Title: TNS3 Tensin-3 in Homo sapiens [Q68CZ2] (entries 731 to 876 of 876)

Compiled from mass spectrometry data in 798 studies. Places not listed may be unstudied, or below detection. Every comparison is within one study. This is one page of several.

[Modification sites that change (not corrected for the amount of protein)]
- S1149 phosphorylation (Q68CZ2): DYRK1A(WT)-SFB overexpression vs parental, in human RPE-1 retinal pigment epithelial cells: 3.2x higher (n=4)
- S1149 phosphorylation (Q68CZ2): kinase-dead DYRK1A(K188R)-SFB vs wild-type DYRK1A-SFB overexpression, in human RPE-1 retinal pigment epithelial cells: 4x lower (n=4)
- S1149 phosphorylation (Q68CZ2): 2 µM rosiglitazone vs solvent control, in differentiated human SGBS adipocytes at day 12: quantified only in rosiglitazone (n=4)
- S1149 phosphorylation (Q68CZ2): 4 days vs 0 min of differentiation, in human pluripotent stem cells differentiating into cerebral organoids: 1.6x higher (n=4)
- S1149 phosphorylation (Q68CZ2): lipid-tethered Siglec-9 glycopolypeptide vs vehicle, both with LPS for 5 min, in CMAS knockout THP-1 macrophages stimulated with LPS: 2.7x higher (n=3)
- S1154 phosphorylation (Q68CZ2): hypoxia and glucose deprivation vs normoxia and glucose-replete, in human 5637 bladder cancer cells: 2x lower (n=3)
- S1154 phosphorylation (Q68CZ2): 30 min anti-IgM stimulation vs unstimulated, both with DMSO solvent, in human BL-2 Burkitt lymphoma cells: 1.6x higher (n=2)
- S1154 phosphorylation (Q68CZ2): 10% serum (10 min) vs untreated, in human BT-474 cells: 1.6x higher (n=4)
- S1154 phosphorylation (Q68CZ2): 10% serum (10 min) vs untreated, in human cardiac myocytes (HCM) in culture: 2x higher (n=4)
- S1154 phosphorylation (Q68CZ2): 10% serum (10 min) vs untreated, in human DLD-1 cells: 1.7x higher (n=4)
- S1154 phosphorylation (Q68CZ2): 10% serum (10 min) vs untreated, in human HaCaT cells: 1.9x higher (n=4)
- S1154 phosphorylation (Q68CZ2): USP7 inhibitor (2 h) vs untreated, in human retinal pigment epithelial cells: 1.5x higher (n=3)
- S1154 phosphorylation (Q68CZ2): USP7 inhibitor (4 h) vs untreated, in human retinal pigment epithelial cells: 1.9x higher (n=2)
- S1154 phosphorylation (Q68CZ2): okadaic acid vs untreated, in human retinal pigment epithelial cells: 1.9x higher (n=3)
- S1154 phosphorylation (Q68CZ2): 10 µM L41 (72 h) vs untreated, in human U251 glioblastoma cells: 1.8x lower (n=4)
- S1154 phosphorylation (Q68CZ2): 10 µM ALGERNON (72 h) vs untreated, in human U251 glioblastoma cells: 1.7x higher (n=4)
- S1201 phosphorylation (Q68CZ2): vvDD-IL2 vaccinia virus infection vs mock, in human PANC-1 pancreatic carcinoma cells: 1.3x lower (n=4)
- S1293 phosphorylation (Q68CZ2): 10% serum (10 min) vs untreated, in human DLD-1 cells: 20x lower (n=4)
- S1293 phosphorylation (Q68CZ2): 10% serum (10 min) vs untreated, in human HaCaT cells: 51x lower (n=4)
- S1293 phosphorylation (Q68CZ2): 10% serum (10 min) vs untreated, in human HepG2 cells: 18x lower (n=4)
- S1293 phosphorylation (Q68CZ2): cisplatin for 24 h vs untreated, V5-CT45 cells, in human OVCAR5 ovarian cancer cells: 1.9x lower (n=4)
- S1441 phosphorylation (Q68CZ2): hypoxia and glucose deprivation vs normoxia and glucose-replete, in human 5637 bladder cancer cells: 2.2x lower (n=3)
- S1441 phosphorylation (Q68CZ2): PIM3 overexpression vs control, in human liver cancer cells: 1.9x higher (n=3)
- S1441 phosphorylation (Q68CZ2): long-term estrogen-deprived (LTED) vs parental, both serum-starved and unstimulated, in human MCF7 breast cancer cells: 3.2x higher (n=3)
- S1441 phosphorylation (Q68CZ2): tamoxifen-resistant (TAMR) vs parental, both serum-starved and unstimulated, in human MCF7 breast cancer cells: 7x higher (n=3)
- S1441 phosphorylation (Q68CZ2): DYRK1A(WT)-SFB overexpression vs parental, in human RPE-1 retinal pigment epithelial cells: 1.9x lower (n=4)
- S1441 phosphorylation (Q68CZ2): kinase-dead DYRK1A(K188R)-SFB vs wild-type DYRK1A-SFB overexpression, in human RPE-1 retinal pigment epithelial cells: 1.8x higher (n=4)
- S1441 phosphorylation (Q68CZ2): 10 µM L41 (72 h) vs untreated, in human U251 glioblastoma cells: 1.8x lower (n=4)
- S332 phosphorylation (Q68CZ2): 2 µM rosiglitazone vs solvent control, in differentiated human SGBS adipocytes at day 12: 2.9x higher (n=4)
- S332 and/or Y354 phosphorylation (Q68CZ2): osimertinib-resistant AZR4 vs sensitive parental, both DMSO-treated, in human H1975 lung adenocarcinoma cells: 1.8x higher (n=3)
- S337 phosphorylation (Q68CZ2): MRTX1257 (72 h) vs DMSO, in human SW837 colorectal cancer cells: 1.6x lower (n=4)
- S361 phosphorylation (Q68CZ2): 10% serum (10 min) vs untreated, in human DLD-1 cells: 84x higher (n=4)
- S361 phosphorylation (Q68CZ2): 10% serum (10 min) vs untreated, in human MIA PaCa-2 cells: 2.6x higher (n=4)
- S363 phosphorylation (Q68CZ2): 10% serum (10 min) vs untreated, in human MIA PaCa-2 cells: 240x lower (n=4)
- S379 phosphorylation (Q68CZ2): 10% serum (10 min) vs untreated, in human DLD-1 cells: 330x lower (n=4)
- S379 phosphorylation (Q68CZ2): monkeypox virus infection (12 h) vs mock, in human foreskin fibroblast HFF-1 cells: 11x higher (n=5)
- S379 phosphorylation (Q68CZ2): 10 µM L41 (72 h) vs untreated, in human U251 glioblastoma cells: 2.7x lower (n=4)
- S418 phosphorylation (Q68CZ2): USP7 inhibitor (2 h) vs untreated, in human retinal pigment epithelial cells: 1.4x higher (n=3)
- S418 phosphorylation (Q68CZ2): USP7 inhibitor (4 h) vs untreated, in human retinal pigment epithelial cells: 1.7x higher (n=2)
- S418 phosphorylation (Q68CZ2): okadaic acid vs untreated, in human retinal pigment epithelial cells: 4x higher (n=3)
- S440 phosphorylation (Q68CZ2): 10% serum (10 min) vs untreated, in human ML-1 cells: 2.8x lower (n=4)
- S660 phosphorylation (Q68CZ2): MRTX1257 (24 h) vs DMSO, in human NCI-H358 lung cancer cells: 2x lower (n=4)
- S660 phosphorylation (Q68CZ2): monkeypox virus infection (24 h) vs mock, in human foreskin fibroblast HFF-1 cells: 1.5x higher (n=5)
- S660 phosphorylation (Q68CZ2): MRTX1257 (24 h) vs DMSO, in human MIA PaCa-2 pancreatic cancer cells: 2.2x lower (n=4)
- S660 phosphorylation (Q68CZ2): copanlisib plus subasumstat (24 h) vs vehicle control (24 h), in human pancreatic ductal adenocarcinoma cells: 1.9x lower (n=3)
- S660 phosphorylation (Q68CZ2): semaglutide (100 nM) vs buffer with 10 mM glucose, in human pancreatic islets from an organ donor: 4.1x lower (n=4)
- S660 phosphorylation (Q68CZ2): USP7 inhibitor (2 h) vs untreated, in human retinal pigment epithelial cells: 1.4x higher (n=3)
- S660 phosphorylation (Q68CZ2): USP7 inhibitor (4 h) vs untreated, in human retinal pigment epithelial cells: 1.8x higher (n=2)
- S660 phosphorylation (Q68CZ2): okadaic acid vs untreated, in human retinal pigment epithelial cells: 1.4x higher (n=3)
- S660 phosphorylation (Q68CZ2): DYRK1A(WT)-SFB overexpression vs parental, in human RPE-1 retinal pigment epithelial cells: 1.6x lower (n=4)
- S660 phosphorylation (Q68CZ2): kinase-dead DYRK1A(K188R)-SFB vs wild-type DYRK1A-SFB overexpression, in human RPE-1 retinal pigment epithelial cells: 1.4x higher (n=4)
- S660 phosphorylation (Q68CZ2): 4 days vs 0 min of differentiation, in human pluripotent stem cells differentiating into cerebral organoids: 1.4x lower (n=4)
- S660 phosphorylation (Q68CZ2): lipid-tethered Siglec-9 glycopolypeptide vs vehicle, both with LPS for 5 min, in CMAS knockout THP-1 macrophages stimulated with LPS: 2.1x higher (n=3)
- S660 phosphorylation (Q68CZ2): 10 µM L41 (72 h) vs untreated, in human U251 glioblastoma cells: 1.8x lower (n=4)
- S690 phosphorylation (Q68CZ2): okadaic acid vs untreated, in human retinal pigment epithelial cells: 1.3x lower (n=3)
- S690 phosphorylation (Q68CZ2): MRTX1257 (24 h) vs DMSO, in human SW837 colorectal cancer cells: 1.3x higher (n=4)
- S732 phosphorylation (Q68CZ2): 10 µM L41 (72 h) vs untreated, in human U251 glioblastoma cells: 1.7x lower (n=4)
- S735 phosphorylation (Q68CZ2): cisplatin for 24 h vs untreated, V5 control cells, in human OVCAR5 ovarian cancer cells: 2x higher (n=4)
- S762 phosphorylation (Q68CZ2): 10% serum (10 min) vs untreated, in human ML-1 cells: 2.5x higher (n=4)
- S762 phosphorylation (Q68CZ2): USP7 inhibitor (2 h) vs untreated, in human retinal pigment epithelial cells: 1.3x higher (n=3)
- S762 phosphorylation (Q68CZ2): USP7 inhibitor (4 h) vs untreated, in human retinal pigment epithelial cells: 1.4x higher (n=2)
- S762 phosphorylation (Q68CZ2): okadaic acid vs untreated, in human retinal pigment epithelial cells: 2.5x higher (n=3)
- S776 phosphorylation (Q68CZ2): SARS-CoV-2 infection (24 h) vs mock, in human A549-ACE2 cells: 2.4x higher (n=3)
- S776 phosphorylation (Q68CZ2): 30 min anti-IgM stimulation vs unstimulated, both with DMSO solvent, in human BL-2 Burkitt lymphoma cells: 1.4x higher (n=2)
- S776 phosphorylation (Q68CZ2): 10% serum (10 min) vs untreated, in human DLD-1 cells: 2.4x higher (n=4)
- S776 phosphorylation (Q68CZ2): osimertinib-resistant AZR4 vs sensitive parental, both treated with 50 nM osimertinib for 1 h, in human H1975 lung adenocarcinoma cells: 1.7x lower (n=3)
- S776 phosphorylation (Q68CZ2): 10% serum (10 min) vs untreated, in human HaCaT cells: 1.6x higher (n=4)
- S776 phosphorylation (Q68CZ2): glucagon vs vehicle, in human hepatocellular carcinoma cells, phosphopeptide-enriched: 2.6x higher (n=4)
- S776 phosphorylation (Q68CZ2): monkeypox virus infection (12 h) vs mock, in human foreskin fibroblast HFF-1 cells: 1.6x higher (n=5)
- S776 phosphorylation (Q68CZ2): long-term estrogen-deprived (LTED) vs parental, both serum-starved and unstimulated, in human MCF7 breast cancer cells: 3.7x higher (n=3)
- S776 phosphorylation (Q68CZ2): tamoxifen-resistant (TAMR) vs parental, both serum-starved and unstimulated, in human MCF7 breast cancer cells: 11x higher (n=3)
- S776 phosphorylation (Q68CZ2): z-VAD-FMK added to carfilzomib vs carfilzomib alone, in human MM.1S multiple myeloma cells: 1.8x higher (n=3)
- S776 phosphorylation (Q68CZ2): cisplatin for 24 h vs untreated, V5 control cells, in human OVCAR5 ovarian cancer cells: 1.6x lower (n=4)
- S776 phosphorylation (Q68CZ2): cisplatin for 24 h vs untreated, V5-CT45 cells, in human OVCAR5 ovarian cancer cells: 1.6x lower (n=4)
- S776 phosphorylation (Q68CZ2): USP7 inhibitor (2 h) vs untreated, in human retinal pigment epithelial cells: 1.4x higher (n=3)
- S776 phosphorylation (Q68CZ2): USP7 inhibitor (4 h) vs untreated, in human retinal pigment epithelial cells: 1.4x higher (n=2)
- S776 phosphorylation (Q68CZ2): DYRK1B-SFB overexpression (doxycycline, 36 h) vs DYRK1B control line, in human RPE1 epithelial cells: 1.5x higher (n=2)
- S776 phosphorylation (Q68CZ2): differentiated adipocytes (solvent) vs preadipocytes, in differentiated human SGBS adipocytes at day 12 vs human SGBS preadipocytes: 4.5x higher (n=4)
- S776 phosphorylation (Q68CZ2): IGF-1 (10 nM, 15 min) vs unstimulated, in human SH-SY5Y neuroblastoma cells, serum-starved for 4 h: 1.7x higher (n=6)
- S776 phosphorylation (Q68CZ2): 1Ins analog (10 nM, 15 min) vs unstimulated, in human SH-SY5Y neuroblastoma cells, serum-starved for 4 h: 1.8x higher (n=6)
- S776 phosphorylation (Q68CZ2): 1 day vs 0 min of differentiation, in human pluripotent stem cells differentiating into cerebral organoids: 1.3x higher (n=4)
- S776 phosphorylation (Q68CZ2): 4 days vs 0 min of differentiation, in human pluripotent stem cells differentiating into cerebral organoids: 2.2x higher (n=4)
- S776 phosphorylation (Q68CZ2): 8 days vs 0 min of differentiation, in human pluripotent stem cells differentiating into cerebral organoids: 2.2x higher (n=4)
- S776 phosphorylation (Q68CZ2): LB-100 (4 µM, 12 h) vs untreated, in human SW-480 colorectal adenocarcinoma cells: 2.5x higher (n=4)
- S776 phosphorylation (Q68CZ2): regorafenib, selumetinib, vemurafenib and GDC-0994 combination vs vehicle, in human SW620 colorectal carcinoma cells: 2x lower (n=2)
- S776 phosphorylation (Q68CZ2): MRTX1257 (72 h) vs DMSO, in human SW837 colorectal cancer cells: 1.5x higher (n=4)
- S776 phosphorylation (Q68CZ2): hypoxia and glucose deprivation vs normoxia and glucose-replete, in human T24 bladder cancer cells: 1.8x lower (n=3)
- S776 phosphorylation (Q68CZ2): 10 µM L41 (72 h) vs untreated, in human U251 glioblastoma cells: 2.6x lower (n=4)
- S811 phosphorylation (Q68CZ2): 10% serum (10 min) vs untreated, in human BT-474 cells: 2.7x higher (n=4)
- S811 phosphorylation (Q68CZ2): 10% serum (10 min) vs untreated, in human cardiac myocytes (HCM) in culture: 2.8x higher (n=4)
- S811 phosphorylation (Q68CZ2): 10% serum (10 min) vs untreated, in human DLD-1 cells: 2.6x higher (n=4)
- S811 phosphorylation (Q68CZ2): 10% serum (10 min) vs untreated, in human HaCaT cells: 2.6x higher (n=4)
- S811 phosphorylation (Q68CZ2): 10% serum (10 min) vs untreated, in human ML-1 cells: 1.7x higher (n=4)
- S811 phosphorylation (Q68CZ2): USP7 inhibitor (2 h) vs untreated, in human retinal pigment epithelial cells: 1.7x higher (n=3)
- S811 phosphorylation (Q68CZ2): USP7 inhibitor (4 h) vs untreated, in human retinal pigment epithelial cells: 2.3x higher (n=2)
- S811 phosphorylation (Q68CZ2): okadaic acid vs untreated, in human retinal pigment epithelial cells: 2.6x higher (n=3)
- S850 phosphorylation (Q68CZ2): MRTX1257 (24 h) vs DMSO, in human MIA PaCa-2 pancreatic cancer cells: 1.4x lower (n=4)
- S850 phosphorylation (Q68CZ2): 10% serum (10 min) vs untreated, in human ML-1 cells: 420x lower (n=4)
- S850 phosphorylation (Q68CZ2): DYRK1B-SFB overexpression (doxycycline, 36 h) vs DYRK1B control line, in human RPE1 epithelial cells: 1.4x lower (n=2)
- S850 phosphorylation (Q68CZ2): DYRK1A(WT)-SFB overexpression vs parental, in human RPE-1 retinal pigment epithelial cells: 1.4x lower (n=4)
- S850 phosphorylation (Q68CZ2): lipid-tethered Siglec-9 glycopolypeptide vs vehicle, both with LPS for 5 min, in CMAS knockout THP-1 macrophages stimulated with LPS: 2.1x higher (n=3)
- S866 phosphorylation (Q68CZ2): 10% serum (10 min) vs untreated, in human DLD-1 cells: 2.6x higher (n=4)
- S866 phosphorylation (Q68CZ2): 10% serum (10 min) vs untreated, in human HaCaT cells: 3.5x higher (n=4)
- S866 phosphorylation (Q68CZ2): cisplatin for 24 h vs untreated, V5-CT45 cells, in human OVCAR5 ovarian cancer cells: 2.2x higher (n=4)
- S866 phosphorylation (Q68CZ2): 10 µM ALGERNON (72 h) vs untreated, in human U251 glioblastoma cells: 2.3x higher (n=4)
- S873 phosphorylation (Q68CZ2): 10% serum (10 min) vs untreated, in human DLD-1 cells: 2.8x lower (n=4)
- S873 phosphorylation (Q68CZ2): 10% serum (10 min) vs untreated, in human MIA PaCa-2 cells: 6.4x lower (n=4)
- S873 phosphorylation (Q68CZ2): 10% serum (10 min) vs untreated, in human ML-1 cells: 9.2x lower (n=4)
- S874 phosphorylation (Q68CZ2): 10% serum (10 min) vs untreated, in human cardiac myocytes (HCM) in culture: 1.5x lower (n=4)
- S874 phosphorylation (Q68CZ2): 10% serum (10 min) vs untreated, in human MIA PaCa-2 cells: 1.8x lower (n=4)
- S874 phosphorylation (Q68CZ2): 2 µM rosiglitazone vs solvent control, in differentiated human SGBS adipocytes at day 12: 2.8x lower (n=4)
- S874 phosphorylation (Q68CZ2): MRTX1257 (72 h) vs DMSO, in human SW837 colorectal cancer cells: 1.9x higher (n=4)
- S877 phosphorylation (Q68CZ2): cisplatin for 24 h vs untreated, V5-CT45 cells, in human OVCAR5 ovarian cancer cells: 5.7x higher (n=4)
- S899 phosphorylation (Q68CZ2): 30 min anti-IgM stimulation vs unstimulated, both with DMSO solvent, in human BL-2 Burkitt lymphoma cells: 1.5x lower (n=2)
- S901 phosphorylation (Q68CZ2): kinase-dead DYRK1A(K188R)-SFB vs wild-type DYRK1A-SFB overexpression, in human RPE-1 retinal pigment epithelial cells: 1.3x lower (n=4)
- S941 phosphorylation (Q68CZ2): 30 min anti-IgM stimulation vs unstimulated, both with DMSO solvent, in human BL-2 Burkitt lymphoma cells: 2.2x higher (n=2)
- S941 phosphorylation (Q68CZ2): MRTX1257 (24 h) vs DMSO, in human NCI-H358 lung cancer cells: 2x lower (n=4)
- S941 phosphorylation (Q68CZ2): vvDD-IL2 vaccinia virus infection vs mock, in human PANC-1 pancreatic carcinoma cells: 2.6x lower (n=4)
- S941 phosphorylation (Q68CZ2): 4 days vs 0 min of differentiation, in human pluripotent stem cells differentiating into cerebral organoids: 1.7x higher (n=4)
- S941 phosphorylation (Q68CZ2): 8 days vs 0 min of differentiation, in human pluripotent stem cells differentiating into cerebral organoids: 1.8x higher (n=4)
- S942 phosphorylation (Q68CZ2): MRTX1257 (24 h) vs DMSO, in human NCI-H358 lung cancer cells: 2x lower (n=4)
- S944 phosphorylation (Q68CZ2): kinase-dead DYRK1A(K188R)-SFB vs wild-type DYRK1A-SFB overexpression, in human RPE-1 retinal pigment epithelial cells: 1.7x lower (n=4)
- S944 phosphorylation (Q68CZ2): 4 days vs 0 min of differentiation, in human pluripotent stem cells differentiating into cerebral organoids: 2x higher (n=4)
- S969 phosphorylation (Q68CZ2): vvDD-IL2 vaccinia virus infection vs mock, in human PANC-1 pancreatic carcinoma cells: 1.7x lower (n=4)
- S969 phosphorylation (Q68CZ2): DYRK1B-SFB overexpression (doxycycline, 36 h) vs DYRK1B control line, in human RPE1 epithelial cells: 2.9x higher (n=2)
- S969 phosphorylation (Q68CZ2): DYRK1A(WT)-SFB overexpression vs parental, in human RPE-1 retinal pigment epithelial cells: 3.3x higher (n=4)
- S969 phosphorylation (Q68CZ2): kinase-dead DYRK1A(K188R)-SFB vs wild-type DYRK1A-SFB overexpression, in human RPE-1 retinal pigment epithelial cells: 3.1x lower (n=4)
- T1214 phosphorylation (Q68CZ2): DYRK1A(WT)-SFB overexpression vs parental, in human RPE-1 retinal pigment epithelial cells: 2.3x higher (n=4)
- T1214 phosphorylation (Q68CZ2): kinase-dead DYRK1A(K188R)-SFB vs wild-type DYRK1A-SFB overexpression, in human RPE-1 retinal pigment epithelial cells: 2.6x lower (n=4)
- T632 phosphorylation (Q68CZ2): MRTX1257 (24 h) vs DMSO, in human MIA PaCa-2 pancreatic cancer cells: 1.3x lower (n=4)
- T632 phosphorylation (Q68CZ2): USP7 inhibitor (2 h) vs untreated, in human retinal pigment epithelial cells: 2.7x higher (n=3)
- T632 phosphorylation (Q68CZ2): USP7 inhibitor (4 h) vs untreated, in human retinal pigment epithelial cells: 4x higher (n=2)
- T632 phosphorylation (Q68CZ2): okadaic acid vs untreated, in human retinal pigment epithelial cells: 1.6x higher (n=3)
- T844 phosphorylation (Q68CZ2): 10% serum (10 min) vs untreated, in human ML-1 cells: 150x higher (n=4)
- T844 phosphorylation (Q68CZ2): vvDD-IL2 vaccinia virus infection vs mock, in human PANC-1 pancreatic carcinoma cells: 1.4x higher (n=4)
- Y354 phosphorylation (Q68CZ2): cisplatin for 24 h vs untreated, V5 control cells, in human OVCAR5 ovarian cancer cells: 2.6x higher (n=4)
- Y354 phosphorylation (Q68CZ2): cisplatin for 24 h vs untreated, V5-CT45 cells, in human OVCAR5 ovarian cancer cells: 2.8x higher (n=4)
- Y354 phosphorylation (Q68CZ2): 10 µM L41 (72 h) vs untreated, in human U251 glioblastoma cells: 1.5x lower (n=4)
- Y780 phosphorylation (Q68CZ2): 10% serum (10 min) vs untreated, in human DLD-1 cells: 1.8x lower (n=4)
- Y780 phosphorylation (Q68CZ2): 10% serum (10 min) vs untreated, in human HaCaT cells: 2x lower (n=4)
- Y780 phosphorylation (Q68CZ2): cisplatin for 24 h vs untreated, V5-CT45 cells, in human OVCAR5 ovarian cancer cells: quantified only in CT45 cisplatin 24h (n=4)
- Y780 phosphorylation (Q68CZ2): trametinib (1 µM, 2 h) vs DMSO, in human WM239a melanoma cells stably expressing BRAF V600E: 31x lower (n=4)
- Y855 phosphorylation (Q68CZ2): osimertinib-resistant AZR3 vs sensitive parental, both DMSO-treated, in human H1975 lung adenocarcinoma cells: 1.8x lower (n=3)
- Y855 phosphorylation (Q68CZ2): osimertinib-resistant AZR4 vs sensitive parental, both DMSO-treated, in human H1975 lung adenocarcinoma cells: 1.7x lower (n=3)
- Y855 phosphorylation (Q68CZ2): 10% serum (10 min) vs untreated, in human ML-1 cells: 1.7x lower (n=4)
- Y855 phosphotyrosine (Q68CZ2): pirtobrutinib vs DMSO in BTK L528W cells, in human TMD8 lymphoma cells expressing BTK: 1.9x lower (n=3)